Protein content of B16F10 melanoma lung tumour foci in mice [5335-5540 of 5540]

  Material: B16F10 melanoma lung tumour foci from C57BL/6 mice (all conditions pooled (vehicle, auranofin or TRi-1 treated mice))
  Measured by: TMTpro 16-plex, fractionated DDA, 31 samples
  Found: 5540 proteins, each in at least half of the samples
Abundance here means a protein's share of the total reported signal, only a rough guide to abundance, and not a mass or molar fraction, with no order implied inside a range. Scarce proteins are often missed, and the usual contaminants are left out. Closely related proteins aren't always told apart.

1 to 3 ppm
  Arginase-2, mitochondrial (Arg2)
  Sarcoplasmic/endoplasmic reticulum calcium ATPase regulator ARLN (Arln)
  Ankyrin repeat and SOCS box protein 6 (Asb6)
  Histone chaperone ASF1A (Asf1a)
  BSD domain-containing protein 1 (Bsdc1)
  Cerebral cavernous malformations protein 2 homolog (Ccm2)
  Programmed cell death 1 ligand 1 (Cd274)
  Centrin-2 (Cetn2)
  Cilia- and flagella-associated protein 298 (Cfap298)
  Creatine kinase U-type, mitochondrial (Ckmt1)
  Beta/gamma crystallin domain-containing protein 3 (Crybg3)
  ATP-dependent RNA helicase DDX24 (Ddx24)
  DENN domain-containing protein 2B (Dennd2b)
  Probable E3 ubiquitin-protein ligase DTX2 (Dtx2)
  ER degradation-enhancing alpha-mannosidase-like protein 2 (Edem2)
  EEF1A lysine methyltransferase 4 (Eef1akmt4/Eef1akmt4-Ece2)
  Histone-lysine N-methyltransferase EHMT2 (Ehmt2)
  Eukaryotic translation initiation factor 2-alpha kinase 3 (Eif2ak3)
  ETS-related transcription factor Elf-1 (Elf1)
  Fructose-1,6-bisphosphatase 1 (Fbp1)
  High affinity immunoglobulin gamma Fc receptor I (Fcgr1)
  Fc receptor-like A (Fcrla)
  FYVE, RhoGEF and PH domain-containing protein 2 (Fgd2)
  N-acetylglucosamine-1-phosphotransferase subunits alpha/beta (Gnptab)
  Adenosine 5'-monophosphoramidase HINT3 (Hint3)
  Insulin-like growth factor 2 mRNA-binding protein 2 (Igf2bp2)
  Inositol polyphosphate 5-phosphatase K (Inpp5k)
  Transcription factor JunB (Junb)
  Leucine-rich repeat-containing protein 1 (Lrrc1)
  Leucine-rich repeat-containing protein 58 (Lrrc58)
  Dual specificity mitogen-activated protein kinase kinase 6 (Map2k6)
  Mediator of RNA polymerase II transcription subunit 17 (Med17)
  Mediator of RNA polymerase II transcription subunit 21 (Med21)
  Protein N-lysine methyltransferase METTL21A (Mettl21A)
  Probable ubiquitin carboxyl-terminal hydrolase MINDY-4 (Mindy4)
  72 kDa type IV collagenase (Mmp2)
  Molybdenum cofactor biosynthesis protein 1 (Mocs1)
  U3 small nucleolar ribonucleoprotein protein MPP10 (Mphosph10)
  Large ribosomal subunit protein uL1m (Mrpl1)
  Microtubule cross-linking factor 2 (Mtcl2)
  Mitochondrial ribosome-associated GTPase 1 (Mtg1)
  Translation initiation factor IF-3, mitochondrial (Mtif3)
  Myosin-7 (Myh7/Myh6/Myh8/…)
  NFATC2-interacting protein (Nfatc2ip)
  ADP-ribose glycohydrolase OARD1 (Oard1)
  2'-5'-oligoadenylate synthase 2 (Oas2)
  Probable proline--tRNA ligase, mitochondrial (Pars2)
  Poly(rC)-binding protein 3 (Pcbp3)
  Phosphoglucomutase-like protein 5 (Pgm5)
  Phosphatidylinositol 4,5-bisphosphate 3-kinase catalytic subunit alpha isoform (Pik3ca)
  Phospholipase D2 (Pld2)
  DNA polymerase epsilon subunit 3 (Pole3)
  DNA-directed RNA polymerase II subunit GRINL1A (Polr2m)
  Protein phosphatase 1 regulatory subunit 37 (Ppp1r37)
  Protein arginine N-methyltransferase 6 (Prmt6)
  Receptor-type tyrosine-protein phosphatase mu (Ptprm)
  Ral GTPase-activating protein subunit alpha-1 (Ralgapa1)
  Ral GTPase-activating protein subunit alpha-2 (Ralgapa2)
  Ran-binding protein 9 (Ranbp9)
  Ras-specific guanine nucleotide-releasing factor 2 (Rasgrf2)
  SAM domain-containing protein SAMSN-1 (Samsn1)
  Splicing regulator SDE2 (Sde2)
  Sideroflexin-5 (Sfxn5)
  SH3-containing GRB2-like protein 3-interacting protein 1 (Sgip1)
  Leucine-rich repeat protein SHOC-2 (Shoc2)
  Mitochondrial coenzyme A transporter SLC25A42 (Slc25a42)
  Equilibrative nucleoside transporter 3 (Slc29a3)
  Electroneutral sodium bicarbonate exchanger 1 (Slc4a8)
  Mothers against decapentaplegic homolog 1 (Smad1)
  SRSF protein kinase 2 (Srpk2)
  StAR-related lipid transfer protein 5 (Stard5)
  Serine/threonine-protein kinase 26 (Stk26)
  Carabin (Tbc1d10c)
  TBC1 domain family member 2B (Tbc1d2b)
  Protein timeless homolog (Timeless)
  Hamartin (Tsc1)
  Ubiquitin carboxyl-terminal hydrolase 40 (Usp40)
  Something about silencing protein 10 (Utp3)
  Vang-like protein 1 (Vangl1)
  WD repeat and HMG-box DNA-binding protein 1 (Wdhd1)
  WD repeat domain phosphoinositide-interacting protein 4 (Wdr45)
  Zinc finger protein 593 (Znf593)

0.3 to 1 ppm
  Alpha- and gamma-adaptin-binding protein p34 (Aagab)
  Lysosomal cobalamin transporter ABCD4 (Abcd4)
  A-kinase anchor protein 10, mitochondrial (Akap10)
  Serine/threonine-protein phosphatase 6 regulatory ankyrin repeat subunit C (Ankrd52)
  AP-5 complex subunit beta-1 (Ap5b1)
  Amyloid protein-binding protein 2 (Appbp2)
  Rho GTPase-activating protein 18 (Arhgap18)
  Rho guanine nucleotide exchange factor 25 (Arhgef25)
  AT-rich interactive domain-containing protein 4A (Arid4a)
  Bridge-like lipid transfer protein family member 2 (Bltp2)
  C2 domain-containing protein 2 (C2cd2)
  Calpain-7 (Capn7)
  Caspase-9 (Casp9)
  Codanin-1 (Cdan1)
  Chromodomain-helicase-DNA-binding protein 8 (Chd8)
  Inhibitor of nuclear factor kappa-B kinase subunit alpha (Chuk)
  H(+)/Cl(-) exchange transporter 5 (Clcn5)
  Cytochrome c oxidase assembly factor 5 (Coa5)
  Palmitoyl thioesterase CPT1C (Cpt1c)
  CBP80/20-dependent translation initiation factor (Ctif)
  Probable ATP-dependent RNA helicase DDX49 (Ddx49)
  Cytoplasmic dynein 2 heavy chain 1 (Dync2h1)
  EEF1A lysine methyltransferase 2 (Eef1akmt2)
  Histone-lysine N-methyltransferase EHMT1 (Ehmt1)
  Eukaryotic translation initiation factor 1b (Eif1b)
  Eukaryotic translation initiation factor 4E transporter (Eif4enif1)
  Elongin-A (Eloa)
  E1A-binding protein p400 (Ep400)
  Ectopic P granules protein 5 homolog (Epg5)
  Constitutive coactivator of PPAR-gamma-like protein 2 (Fam120c)
  Focadhesin (Focad)
  Forkhead box protein O3 (Foxo3)
  Plasma alpha-L-fucosidase (Fuca2)
  Tyrosine-protein kinase Fyn (Fyn)
  GRB2-associated-binding protein 2 (Gab2)
  PDZ domain-containing protein GIPC3 (Gipc3)
  RAB6-interacting golgin (Gorab)
  HAUS augmin-like complex subunit 3 (Haus3)
  Protein Hook homolog 1 (Hook1)
  Interferon-related developmental regulator 1 (Ifrd1)
  Intraflagellar transport protein 140 homolog (Ift140)
  U3 small nucleolar ribonucleoprotein protein IMP3 (Imp3)
  Inhibitor of growth protein 2 (Ing2)
  Interferon regulatory factor 5 (Irf5)
  Katanin p60 ATPase-containing subunit A-like 1 (Katnal1)
  Protein KHNYN (Khnyn)
  Kinesin-like protein KIF23 (Kif23)
  Chromosome-associated kinesin KIF4 (Kif4)
  KICSTOR complex protein kaptin (Kptn)
  Phospholysine phosphohistidine inorganic pyrophosphate phosphatase (Lhpp)
  Latent-transforming growth factor beta-binding protein 3 (Ltbp3)
  Leucine zipper putative tumor suppressor 2 (Lzts2)
  Alpha-mannosidase 2x (Man2a2)
  Mitogen-activated protein kinase 7 (Mapk7)
  Mediator of RNA polymerase II transcription subunit 11 (Med11)
  Molybdenum cofactor sulfurase (Mocos)
  Vacuolar fusion protein MON1 homolog B (Mon1b)
  Myotubularin (Mtm1)
  Multivesicular body subunit 12B (Mvb12b)
  Unconventional myosin-Vb (Myo5b)
  Mitotic-spindle organizing protein 1 (Mzt1)
  Protein NDNF (Ndnf)
  Protein NLRC5 (Nlrc5)
  Death domain-containing membrane protein NRADD (Nradd)
  Nuclear exosome regulator NRDE2 (Nrde2)
  28S rRNA (cytosine-C(5))-methyltransferase (Nsun5)
  NAD(P)H pyrophosphatase NUDT13, mitochondrial (Nudt13)
  ORM1-like protein 3 (Ormdl3)
  Poly [ADP-ribose] polymerase 2 (Parp2)
  Gamma-parvin (Parvg)
  PDZ domain-containing protein 8 (Pdzd8)
  Peroxisomal ATPase PEX6 (Pex6)
  Glucose 1,6-bisphosphate synthase (Pgm2l1)
  Cytoplasmic phosphatidylinositol transfer protein 1 (Pitpnc1)
  Pleckstrin homology domain-containing family M member 1 (Plekhm1)
  DNA polymerase epsilon catalytic subunit A (Pole)
  DNA polymerase epsilon subunit 4 (Pole4)
  Helicase ARIP4 (Rad54l2)
  Ras-associating and dilute domain-containing protein (Radil)
  Ras GTPase-activating protein 2 (Rasa2)
  Retinoblastoma-like protein 1 (Rbl1)
  Transcription factor RelB (Relb)
  Reticulophagy regulator 1 (Retreg1)
  GTP-binding protein Rit1 (Rit1)
  E3 ubiquitin-protein ligase RNF126 (Rnf126)
  E3 ubiquitin-protein ligase RNF149 (Rnf149)
  RING finger and SPRY domain-containing protein 1 (Rspry1)
  Epithelial sodium channel subunit beta (Scnn1b)
  Sentrin-specific protease 3 (Senp3)
  Sentrin-specific protease 8 (Senp8)
  Histone-lysine N-methyltransferase SETD1A (Setd1a)
  Serine/threonine-protein kinase 16 (Stk16)
  SURP and G-patch domain-containing protein 1 (Sugp1)
  TAF6-like RNA polymerase II p300/CBP-associated factor-associated factor 65 kDa subunit 6L (Taf6l)
  Transport and Golgi organization protein 6 homolog (Tango6)
  Protein TASOR (Tasor)
  Tyrosyl-DNA phosphodiesterase 1 (Tdp1)
  Toll-like receptor 2 (Tlr2)
  Trimeric intracellular cation channel type B (Tmem38b)
  DNA topoisomerase 2-binding protein 1 (Topbp1)
  tRNA wybutosine-synthesizing protein 5 (Tyw5)
  Ubiquitin-conjugating enzyme E2 variant 3 (Uevld)
  Ubiquitin carboxyl-terminal hydrolase 48 (Usp48)
  Protein Wiz (Wiz)
  Protein YIPF3 (Yipf3)
  Protein yippee-like 5 (Ypel5)
  Threonylcarbamoyl-AMP synthase (Yrdc)
  mRNA decay activator protein ZFP36L2 (Zfp36l2)
  Zinc finger MYM-type protein 3 (Zmym3)
  Zinc finger protein 512 (Znf512)

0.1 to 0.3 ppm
  Adenylate cyclase type 6 (Adcy6)
  Zinc finger protein AEBP2 (Aebp2)
  Collagen alpha-1(XVI) chain (Col16a1)
  Cystin-1 (Cys1)
  Death domain-associated protein 6 (Daxx)
  Engulfment and cell motility protein 3 (Elmo3)
  GPN-loop GTPase 1 (Gpn1)
  Volume-regulated anion channel subunit LRRC8D (Lrrc8d)
  Mediator of RNA polymerase II transcription subunit 12 (Med12)
  Patatin-like phospholipase domain-containing protein 6 (Pnpla6)
  Ribosomal protein S6 kinase beta-2 (Rps6kb2)
  Proton-coupled zinc antiporter SLC30A9, mitochondrial (Slc30a9)
  Transcription initiation factor TFIID subunit 5 (Taf5)
  tRNA dimethylallyltransferase (Trit1)